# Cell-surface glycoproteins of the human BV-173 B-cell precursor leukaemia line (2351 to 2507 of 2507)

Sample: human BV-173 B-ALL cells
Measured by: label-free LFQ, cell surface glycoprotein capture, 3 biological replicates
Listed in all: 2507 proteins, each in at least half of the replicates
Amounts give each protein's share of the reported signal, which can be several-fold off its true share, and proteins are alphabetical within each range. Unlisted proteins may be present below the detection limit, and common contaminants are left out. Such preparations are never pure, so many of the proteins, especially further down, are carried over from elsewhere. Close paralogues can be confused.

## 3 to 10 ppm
{"symbol": "AASS", "accession": "Q9UDR5", "protein name": "Alpha-aminoadipic semialdehyde synthase, mitochondrial", "known location": "mitochondrion"}
{"symbol": "ACOX1", "accession": "Q15067", "protein name": "Peroxisomal acyl-coenzyme A oxidase 1", "known location": "peroxisome"}
{"symbol": "ACVR1B", "accession": "P36896", "protein name": "Activin receptor type-1B", "known location": "cell membrane"}
{"symbol": "ADI1", "accession": "Q9BV57", "protein name": "Acireductone dioxygenase", "known location": "cytoplasm and nucleus"}
{"symbol": "ANAPC5", "accession": "Q9UJX4", "protein name": "Anaphase-promoting complex subunit 5", "known location": "nucleus and cytoplasm"}
{"symbol": "ANKFY1", "accession": "Q9P2R3", "protein name": "Rabankyrin-5", "known location": "cytoplasm and endosome membrane"}
{"symbol": "ANXA4", "accession": "P09525", "protein name": "Annexin A4", "known location": "zymogen granule membrane"}
{"symbol": "AP2S1", "accession": "P53680", "protein name": "AP-2 complex subunit sigma", "known location": "cell membrane and membrane"}
{"symbol": "APOBEC3G", "accession": "Q9HC16", "protein name": "DNA dC->dU-editing enzyme APOBEC-3G", "known location": "cytoplasm and nucleus"}
{"symbol": "ARL2", "accession": "P36404", "protein name": "ADP-ribosylation factor-like protein 2", "known location": "mitochondrion and cytoplasm"}
{"symbol": "ARPC3", "accession": "O15145", "protein name": "Actin-related protein 2/3 complex subunit 3", "known location": "cytoplasm and cytoskeleton"}
{"symbol": "ASNS", "accession": "P08243", "protein name": "Asparagine synthetase [glutamine-hydrolyzing]", "known location": ""}
{"symbol": "ATAD5", "accession": "Q96QE3", "protein name": "ATPase family AAA domain-containing protein 5", "known location": "nucleus"}
{"symbol": "ATP9B", "accession": "O43861", "protein name": "Probable phospholipid-transporting ATPase IIB", "known location": "Golgi"}
{"symbol": "ATXN2", "accession": "Q99700", "protein name": "Ataxin-2", "known location": "cytoplasm"}
{"symbol": "ATXN7L3B", "accession": "Q96GX2", "protein name": "Ataxin-7-like protein 3B", "known location": "cytoplasm"}
{"symbol": "BAG6", "accession": "P46379", "protein name": "Large proline-rich protein BAG6", "known location": "cytoplasm and cytosol"}
{"symbol": "BAX", "accession": "Q07812", "protein name": "Apoptosis regulator BAX", "known location": "mitochondrion and cytoplasm"}
{"symbol": "BRD3", "accession": "Q15059", "protein name": "Bromodomain-containing protein 3", "known location": "nucleus and chromosome"}
{"symbol": "BRIX1", "accession": "Q8TDN6", "protein name": "Ribosome biogenesis protein BRX1 homolog", "known location": "nucleus and nucleolus"}
{"symbol": "C8orf33", "accession": "Q9H7E9", "protein name": "UPF0488 protein C8orf33", "known location": ""}
{"symbol": "CABLES2", "accession": "Q9BTV7", "protein name": "CDK5 and ABL1 enzyme substrate 2", "known location": ""}
{"symbol": "CCDC28A", "accession": "Q8IWP9", "protein name": "Coiled-coil domain-containing protein 28A", "known location": ""}
{"symbol": "CDK5RAP3", "accession": "Q96JB5", "protein name": "CDK5 regulatory subunit-associated protein 3", "known location": "endoplasmic reticulum and cytoplasm"}
{"symbol": "CDKN2AIP", "accession": "Q9NXV6", "protein name": "CDKN2A-interacting protein", "known location": "nucleus and nucleoplasm"}
{"symbol": "CGAS", "accession": "Q8N884", "protein name": "Cyclic GMP-AMP synthase", "known location": "nucleus and chromosome"}
{"symbol": "CHUK", "accession": "O15111", "protein name": "Inhibitor of nuclear factor kappa-B kinase subunit alpha", "known location": "cytoplasm and nucleus"}
{"symbol": "CKAP2", "accession": "Q8WWK9", "protein name": "Cytoskeleton-associated protein 2", "known location": "cytoplasm and cytoskeleton"}
{"symbol": "CLK3", "accession": "P49761", "protein name": "Dual specificity protein kinase CLK3", "known location": "nucleus and cytoplasm"}
{"symbol": "CLTB", "accession": "P09497", "protein name": "Clathrin light chain B", "known location": "cytoplasmic vesicle membrane and membrane"}
{"symbol": "CMPK1", "accession": "P30085", "protein name": "UMP-CMP kinase", "known location": "nucleus and cytoplasm"}
{"symbol": "CNOT11", "accession": "Q9UKZ1", "protein name": "CCR4-NOT transcription complex subunit 11", "known location": "cytoplasm and nucleus"}
{"symbol": "COPS5", "accession": "Q92905", "protein name": "COP9 signalosome complex subunit 5", "known location": "cytoplasm and cytosol"}
{"symbol": "CTSS", "accession": "P25774", "protein name": "Cathepsin S", "known location": "lysosome and secreted"}
{"symbol": "CTU1", "accession": "Q7Z7A3", "protein name": "Cytoplasmic tRNA 2-thiolation protein 1", "known location": "cytoplasm"}
{"symbol": "CUL4B", "accession": "Q13620", "protein name": "Cullin-4B", "known location": "cytoplasm and nucleus"}
{"symbol": "CWC25", "accession": "Q9NXE8", "protein name": "Pre-mRNA-splicing factor CWC25 homolog", "known location": "nucleus"}
{"symbol": "CYB5R1", "accession": "Q9UHQ9", "protein name": "NADH-cytochrome b5 reductase 1", "known location": "membrane"}
{"symbol": "DDR1", "accession": "Q08345", "protein name": "Epithelial discoidin domain-containing receptor 1", "known location": "cell membrane and secreted"}
{"symbol": "DIAPH2", "accession": "O60879", "protein name": "Protein diaphanous homolog 2", "known location": "cytoplasm and cytosol"}
{"symbol": "DNAH3", "accession": "Q8TD57", "protein name": "Dynein axonemal heavy chain 3", "known location": "cytoplasm and cytoskeleton"}
{"symbol": "DYM", "accession": "Q7RTS9", "protein name": "Dymeclin", "known location": "cytoplasm and Golgi"}
{"symbol": "EIF4H", "accession": "Q15056", "protein name": "Eukaryotic translation initiation factor 4H", "known location": "cytoplasm and perinuclear region"}
{"symbol": "EIF5", "accession": "P55010", "protein name": "Eukaryotic translation initiation factor 5", "known location": "cytoplasm"}
{"symbol": "ELP3", "accession": "Q9H9T3", "protein name": "Elongator complex protein 3", "known location": "cytoplasm and nucleus"}
{"symbol": "ENDOD1", "accession": "O94919", "protein name": "Endonuclease domain-containing 1 protein", "known location": "secreted"}
{"symbol": "ERCC2", "accession": "P18074", "protein name": "General transcription and DNA repair factor IIH helicase subunit XPD", "known location": "nucleus and cytoplasm"}
{"symbol": "EXOG", "accession": "Q9Y2C4", "protein name": "Nuclease EXOG, mitochondrial", "known location": "mitochondrion"}
{"symbol": "FAM76B", "accession": "Q5HYJ3", "protein name": "Protein FAM76B", "known location": "nucleus"}
{"symbol": "FER", "accession": "P16591", "protein name": "Tyrosine-protein kinase Fer", "known location": "cytoplasm and cytoskeleton"}
{"symbol": "FLAD1", "accession": "Q8NFF5", "protein name": "FAD synthase", "known location": "mitochondrion and cytoplasm"}
{"symbol": "FRG1", "accession": "Q14331", "protein name": "Protein FRG1", "known location": "nucleus and cajal body"}
{"symbol": "GIT1", "accession": "Q9Y2X7", "protein name": "ARF GTPase-activating protein GIT1", "known location": "cytoplasm and synapse"}
{"symbol": "GMIP", "accession": "Q9P107", "protein name": "GEM-interacting protein", "known location": ""}
{"symbol": "GPS1", "accession": "Q13098", "protein name": "COP9 signalosome complex subunit 1", "known location": "cytoplasm and nucleus"}
{"symbol": "HBS1L", "accession": "Q9Y450", "protein name": "HBS1-like protein", "known location": "cytoplasm"}
{"symbol": "HIP1R", "accession": "O75146", "protein name": "Huntingtin-interacting protein 1-related protein", "known location": "cytoplasm and perinuclear region"}
{"symbol": "INTS2", "accession": "Q9H0H0", "protein name": "Integrator complex subunit 2", "known location": "nucleus and cytoplasm"}
{"symbol": "INTS6", "accession": "Q9UL03", "protein name": "Integrator complex subunit 6", "known location": "nucleus and chromosome"}
{"symbol": "KIF18B", "accession": "Q86Y91", "protein name": "Kinesin-like protein KIF18B", "known location": "nucleus and cytoplasm"}
{"symbol": "KIFBP", "accession": "Q96EK5", "protein name": "KIF-binding protein", "known location": "cytoplasm and cytoskeleton"}
{"symbol": "LENG9", "accession": "Q96B70", "protein name": "Leukocyte receptor cluster member 9", "known location": ""}
{"symbol": "LIN7C", "accession": "Q9NUP9", "protein name": "Protein lin-7 homolog C", "known location": "cell membrane and basolateral cell membrane"}
{"symbol": "LLGL1", "accession": "Q15334", "protein name": "Lethal(2) giant larvae protein homolog 1", "known location": "early endosome membrane and Golgi"}
{"symbol": "LRFN4", "accession": "Q6PJG9", "protein name": "Leucine-rich repeat and fibronectin type-III domain-containing protein 4", "known location": "membrane"}
{"symbol": "LRRC47", "accession": "Q8N1G4", "protein name": "Leucine-rich repeat-containing protein 47", "known location": ""}
{"symbol": "MAEA", "accession": "Q7L5Y9", "protein name": "E3 ubiquitin-protein transferase MAEA", "known location": "cytoplasm and nucleus"}
{"symbol": "MANF", "accession": "P55145", "protein name": "Mesencephalic astrocyte-derived neurotrophic factor", "known location": "secreted and endoplasmic reticulum"}
{"symbol": "MAPK14", "accession": "Q16539", "protein name": "Mitogen-activated protein kinase 14", "known location": "cytoplasm and nucleus"}
{"symbol": "MAVS", "accession": "Q7Z434", "protein name": "Mitochondrial antiviral-signaling protein", "known location": "mitochondrion and peroxisome"}
{"symbol": "MEF2D", "accession": "Q14814", "protein name": "Myocyte-specific enhancer factor 2D", "known location": "nucleus"}
{"symbol": "MEMO1", "accession": "Q9Y316", "protein name": "Protein MEMO1", "known location": ""}
{"symbol": "MIA2", "accession": "Q96PC5", "protein name": "Melanoma inhibitory activity protein 2", "known location": "endoplasmic reticulum"}
{"symbol": "NAA35", "accession": "Q5VZE5", "protein name": "N-alpha-acetyltransferase 35, NatC auxiliary subunit", "known location": "cytoplasm"}
{"symbol": "NGDN", "accession": "Q8NEJ9", "protein name": "Neuroguidin", "known location": "nucleus and nucleolus"}
{"symbol": "NOP9", "accession": "Q86U38", "protein name": "Nucleolar protein 9", "known location": ""}
{"symbol": "NRP2", "accession": "O60462", "protein name": "Neuropilin-2", "known location": "membrane and secreted"}
{"symbol": "NSD3", "accession": "Q9BZ95", "protein name": "Histone-lysine N-methyltransferase NSD3", "known location": "nucleus and chromosome"}
{"symbol": "NSUN5", "accession": "Q96P11", "protein name": "28S rRNA (cytosine-C(5))-methyltransferase", "known location": "nucleus and nucleolus"}
{"symbol": "PACS1", "accession": "Q6VY07", "protein name": "Phosphofurin acidic cluster sorting protein 1", "known location": "Golgi"}
{"symbol": "PAFAH1B1", "accession": "P43034", "protein name": "Platelet-activating factor acetylhydrolase IB subunit beta", "known location": "cytoplasm and cytoskeleton"}
{"symbol": "PARS2", "accession": "Q7L3T8", "protein name": "Probable proline--tRNA ligase, mitochondrial", "known location": "mitochondrion"}
{"symbol": "PDK3", "accession": "Q15120", "protein name": "[Pyruvate dehydrogenase (acetyl-transferring)] kinase isozyme 3, mitochondrial", "known location": "mitochondrion"}
{"symbol": "PIK3R1", "accession": "P27986", "protein name": "Phosphatidylinositol 3-kinase regulatory subunit alpha", "known location": ""}
{"symbol": "PLEC", "accession": "Q15149", "protein name": "Plectin", "known location": "cytoplasm and cytoskeleton"}
{"symbol": "PLXNA3", "accession": "P51805", "protein name": "Plexin-A3", "known location": "cell membrane"}
{"symbol": "PNPLA6", "accession": "Q8IY17", "protein name": "Patatin-like phospholipase domain-containing protein 6", "known location": "endoplasmic reticulum"}
{"symbol": "POF1B", "accession": "Q8WVV4", "protein name": "Protein POF1B", "known location": "cell junction and tight junction"}
{"symbol": "POGLUT3", "accession": "Q7Z4H8", "protein name": "Protein O-glucosyltransferase 3", "known location": "endoplasmic reticulum"}
{"symbol": "POLDIP3", "accession": "Q9BY77", "protein name": "Polymerase delta-interacting protein 3", "known location": "nucleus and cytoplasm"}
{"symbol": "POLR1D", "accession": "Q9Y2S0", "protein name": "DNA-directed RNA polymerases I and III subunit RPAC2", "known location": ""}
{"symbol": "POLR2I", "accession": "P36954", "protein name": "DNA-directed RNA polymerase II subunit RPB9", "known location": "nucleus and nucleolus"}
{"symbol": "POR", "accession": "P16435", "protein name": "NADPH--cytochrome P450 reductase", "known location": "endoplasmic reticulum"}
{"symbol": "PPFIBP1", "accession": "Q86W92", "protein name": "Liprin-beta-1", "known location": "cytoplasm and cell cortex"}
{"symbol": "PSAT1", "accession": "Q9Y617", "protein name": "Phosphoserine aminotransferase", "known location": ""}
{"symbol": "PSMB6", "accession": "P28072", "protein name": "Proteasome subunit beta type-6", "known location": "cytoplasm and nucleus"}
{"symbol": "PTPN2", "accession": "P17706", "protein name": "Tyrosine-protein phosphatase non-receptor type 2", "known location": "endoplasmic reticulum and nucleus"}
{"symbol": "RBMX2", "accession": "Q9Y388", "protein name": "RNA-binding motif protein, X-linked 2", "known location": "nucleus"}
{"symbol": "RHBDF2", "accession": "Q6PJF5", "protein name": "Inactive rhomboid protein 2", "known location": "endoplasmic reticulum and cell membrane"}
{"symbol": "RPP30", "accession": "P78346", "protein name": "Ribonuclease P protein subunit p30", "known location": "nucleus and nucleolus"}
{"symbol": "RPRD1A", "accession": "Q96P16", "protein name": "Regulation of nuclear pre-mRNA domain-containing protein 1A", "known location": "nucleus"}
{"symbol": "RPUSD3", "accession": "Q6P087", "protein name": "Mitochondrial mRNA pseudouridine synthase RPUSD3", "known location": "mitochondrion"}
{"symbol": "RRM2", "accession": "P31350", "protein name": "Ribonucleoside-diphosphate reductase subunit M2", "known location": "cytoplasm and nucleus"}
{"symbol": "RRP9", "accession": "O43818", "protein name": "U3 small nucleolar RNA-interacting protein 2", "known location": "nucleus and nucleolus"}
{"symbol": "RSBN1L", "accession": "Q6PCB5", "protein name": "Lysine-specific demethylase RSBN1L", "known location": "nucleus"}
{"symbol": "RTF2", "accession": "Q9BY42", "protein name": "Replication termination factor 2", "known location": "chromosome"}
{"symbol": "S100A16", "accession": "Q96FQ6", "protein name": "Protein S100-A16", "known location": "nucleus and nucleolus"}
{"symbol": "SCAF4", "accession": "O95104", "protein name": "SR-related and CTD-associated factor 4", "known location": "nucleus"}
{"symbol": "SEC61G", "accession": "P60059", "protein name": "Protein transport protein Sec61 subunit gamma", "known location": "endoplasmic reticulum"}
{"symbol": "SERINC1", "accession": "Q9NRX5", "protein name": "Serine incorporator 1", "known location": "endoplasmic reticulum"}
{"symbol": "SLC25A29", "accession": "Q8N8R3", "protein name": "Mitochondrial basic amino acids transporter", "known location": "mitochondrion"}
{"symbol": "SLC25A33/SLC25A36", "accession": "Q9BSK2", "protein name": "Solute carrier family 25 member 33", "known location": "mitochondrion"}
{"symbol": "SLC25A46", "accession": "Q96AG3", "protein name": "Mitochondrial outer membrane protein SLC25A46", "known location": "mitochondrion"}
{"symbol": "SLC2A9", "accession": "Q9NRM0", "protein name": "Solute carrier family 2, facilitated glucose transporter member 9", "known location": "cell membrane and basolateral cell membrane"}
{"symbol": "SLC35E1", "accession": "Q96K37", "protein name": "Solute carrier family 35 member E1", "known location": "membrane"}
{"symbol": "SLTM", "accession": "Q9NWH9", "protein name": "SAFB-like transcription modulator", "known location": "nucleus"}
{"symbol": "SMAD4", "accession": "Q13485", "protein name": "Mothers against decapentaplegic homolog 4", "known location": "cytoplasm and nucleus"}
{"symbol": "SMARCAL1", "accession": "Q9NZC9", "protein name": "SWI/SNF-related matrix-associated actin-dependent regulator of chromatin subfamily A-like protein 1", "known location": "nucleus"}
{"symbol": "SNTB2", "accession": "Q13425", "protein name": "Beta-2-syntrophin", "known location": "membrane and cytoplasmic vesicle"}
{"symbol": "SNX8", "accession": "Q9Y5X2", "protein name": "Sorting nexin-8", "known location": "early endosome membrane"}
{"symbol": "SP1", "accession": "P08047", "protein name": "Transcription factor Sp1", "known location": "nucleus and cytoplasm"}
{"symbol": "STX7", "accession": "O15400", "protein name": "Syntaxin-7", "known location": "early endosome membrane"}
{"symbol": "SUB1", "accession": "P53999", "protein name": "Activated RNA polymerase II transcriptional coactivator p15", "known location": "nucleus"}
{"symbol": "TAMM41", "accession": "Q96BW9", "protein name": "Phosphatidate cytidylyltransferase, mitochondrial", "known location": "mitochondrion"}
{"symbol": "TBC1D10B", "accession": "Q4KMP7", "protein name": "TBC1 domain family member 10B", "known location": "cytoplasm and cell membrane"}
{"symbol": "TMEM126B", "accession": "Q8IUX1", "protein name": "Complex I assembly factor TMEM126B, mitochondrial", "known location": "mitochondrion"}
{"symbol": "TMEM59", "accession": "Q9BXS4", "protein name": "Transmembrane protein 59", "known location": "late endosome membrane and lysosome"}
{"symbol": "TMSB4X", "accession": "P62328", "protein name": "Thymosin beta-4", "known location": "cytoplasm and cytoskeleton"}
{"symbol": "TMUB1", "accession": "Q9BVT8", "protein name": "Transmembrane and ubiquitin-like domain-containing protein 1", "known location": "membrane and postsynaptic cell membrane"}
{"symbol": "TMX2", "accession": "Q9Y320", "protein name": "Thioredoxin-related transmembrane protein 2", "known location": "endoplasmic reticulum and mitochondrion"}
{"symbol": "TOLLIP", "accession": "Q9H0E2", "protein name": "Toll-interacting protein", "known location": "cytoplasm and endosome"}
{"symbol": "TPD52", "accession": "P55327", "protein name": "Tumor protein D52", "known location": ""}
{"symbol": "TPST2", "accession": "O60704", "protein name": "Protein-tyrosine sulfotransferase 2", "known location": "Golgi"}
{"symbol": "TRAPPC3", "accession": "O43617", "protein name": "Trafficking protein particle complex subunit 3", "known location": "Golgi and endoplasmic reticulum"}
{"symbol": "TSN", "accession": "Q15631", "protein name": "Translin", "known location": "cytoplasm and nucleus"}
{"symbol": "UBA6", "accession": "A0AVT1", "protein name": "Ubiquitin-like modifier-activating enzyme 6", "known location": ""}
{"symbol": "UTP14A/UTP14C", "accession": "Q9BVJ6", "protein name": "U3 small nucleolar RNA-associated protein 14 homolog A", "known location": "nucleus and nucleolus"}
{"symbol": "UTP3", "accession": "Q9NQZ2", "protein name": "Something about silencing protein 10", "known location": "nucleus and nucleolus"}
{"symbol": "UTP4", "accession": "Q969X6", "protein name": "U3 small nucleolar RNA-associated protein 4 homolog", "known location": "nucleus and nucleolus"}
{"symbol": "VEZF1", "accession": "Q14119", "protein name": "Vascular endothelial zinc finger 1", "known location": "nucleus"}
{"symbol": "VPS53", "accession": "Q5VIR6", "protein name": "Vacuolar protein sorting-associated protein 53 homolog", "known location": "Golgi and endosome membrane"}
{"symbol": "WDR76", "accession": "Q9H967", "protein name": "WD repeat-containing protein 76", "known location": ""}
{"symbol": "XRN1", "accession": "Q8IZH2", "protein name": "5'-3' exoribonuclease 1", "known location": "cytoplasm"}
{"symbol": "YARS2", "accession": "Q9Y2Z4", "protein name": "Tyrosine--tRNA ligase, mitochondrial", "known location": "mitochondrion"}
{"symbol": "YEATS4", "accession": "O95619", "protein name": "YEATS domain-containing protein 4", "known location": "nucleus"}
{"symbol": "ZBTB11", "accession": "O95625", "protein name": "Zinc finger and BTB domain-containing protein 11", "known location": "nucleus and nucleolus"}
{"symbol": "ZC3H14", "accession": "Q6PJT7", "protein name": "Zinc finger CCCH domain-containing protein 14", "known location": "nucleus and cytoplasm"}
{"symbol": "ZFP91", "accession": "Q96JP5", "protein name": "E3 ubiquitin-protein ligase ZFP91", "known location": "nucleus"}
{"symbol": "ZHX2", "accession": "Q9Y6X8", "protein name": "Zinc fingers and homeoboxes protein 2", "known location": "nucleus"}
{"symbol": "ZKSCAN1", "accession": "P17029", "protein name": "Zinc finger protein with KRAB and SCAN domains 1", "known location": "nucleus"}
{"symbol": "ZMYM2", "accession": "Q9UBW7", "protein name": "Zinc finger MYM-type protein 2", "known location": "nucleus"}
{"symbol": "ZMYND8", "accession": "Q9ULU4", "protein name": "MYND-type zinc finger-containing chromatin reader ZMYND8", "known location": "nucleus and chromosome"}
{"symbol": "ZNF316", "accession": "A6NFI3", "protein name": "Zinc finger protein 316", "known location": "nucleus"}
{"symbol": "ZNF644", "accession": "Q9H582", "protein name": "Zinc finger protein 644", "known location": "nucleus"}
{"symbol": "ZNF740", "accession": "Q8NDX6", "protein name": "Zinc finger protein 740", "known location": "nucleus"}

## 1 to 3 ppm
{"gene": "TIPRL", "accession": "O75663", "name": "TIP41-like protein", "known location": "cytoplasm"}
{"gene": "TRMT1", "accession": "Q9NXH9", "name": "tRNA (guanine(26)-N(2))-dimethyltransferase", "known location": "mitochondrion and nucleus"}